## tRNA selenocysteine 1-associated protein 1 (Trnau1ap) in Mus musculus

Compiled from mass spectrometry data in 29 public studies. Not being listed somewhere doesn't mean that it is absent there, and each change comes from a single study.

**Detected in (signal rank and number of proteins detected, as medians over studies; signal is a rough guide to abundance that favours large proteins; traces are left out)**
embryo head; no. 3100 of 7400 (1 study)
microglia; no. 3800 of 7200 (4 studies, 2800 to 4800)
neural retina; no. 3700 of 5300 (1 study)
B cells; no. 3900 of 6000 (1 study)
peritoneal macrophages; no. 4200 of 6800 (1 study)
ML-1 cells; no. 4300 of 7000 (1 study)
somites; no. 4600 of 7500 (1 study)
NSC-34 cells; no. 4200 of 6300 (1 study)
anterior presomitic mesoderm; no. 4600 of 7500 (1 study)
posterior presomitic mesoderm; no. 4600 of 7400 (1 study)
embryonic fibroblasts; no. 4900 of 7900 (4 studies, 2800 to 6000)
pancreatic islets; no. 5200 of 8500 (2 studies, 4600 to 5800)
BV-2 cells; no. 5100 of 8100 (1 study)
T cells; no. 5000 of 7400 (1 study)
activated B cells; no. 5200 of 7800 (2 studies, 4800 to 5700)
spinal cord macrophages; no. 5500 of 8400 (1 study)
liver; no. 5700 of 8700 (2 studies, 5500 to 5800)
blood progenitor cells; no. 5500 of 8300 (1 study)
kidney glomerulus; no. 5700 of 8800 (1 study)
lung; no. 6600 of 9700 (1 study)

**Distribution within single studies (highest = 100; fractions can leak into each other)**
microglia 100, BV-2 cells 24, cultured microglia 8
fractions of neural stem cells: cytosol 100, whole 54, nucleus 17

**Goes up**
primary CD4+ T cells from mice transduced with an empty vector; CD3/CD28 activation for 48 h vs non-stimulated, empty vector: 1.7-fold (n=4)
sorted male germ cells from mouse testis; zygotene vs leptotene spermatocytes: 2.8-fold (n=3)

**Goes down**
splenic follicular B cells from mice, sorted and activated in culture with anti-IgM and IL-4 for 24 h; Myc knockout vs control: 2-fold (n=3)
B cells purified from lymph nodes of adult C57BL/6 mice; anti-CD40 (40 h) vs naive: 1.7-fold (n=3)
B cells purified from lymph nodes of adult C57BL/6 mice; anti-IgM + anti-CD40 + IL-4 (40 h) vs naive: 1.5-fold (n=3)
B cells purified from lymph nodes of adult C57BL/6 mice; anti-IgM + IL-4 (40 h) vs naive: 1.7-fold (n=3)
cultured primary mouse mast cells; IL-4 and IL-33 vs untreated: 1.5-fold (n=4)
cultured primary mouse mast cells; IgE, IL-4 and IL-33 vs untreated: 2.1-fold (n=4)

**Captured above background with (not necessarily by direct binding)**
anti-DBT immunoprecipitates from heart lysates of mice; DBT antibody IP vs IgG IP, wild-type mice: quantified only in DBT IP WT (n=3)

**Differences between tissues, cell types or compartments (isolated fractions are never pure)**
mouse neural stem cells; nucleus vs whole cell input: 3.2-fold lower (n=4)
mouse neural stem cells; nucleus vs cytosol: 6-fold lower (n=4)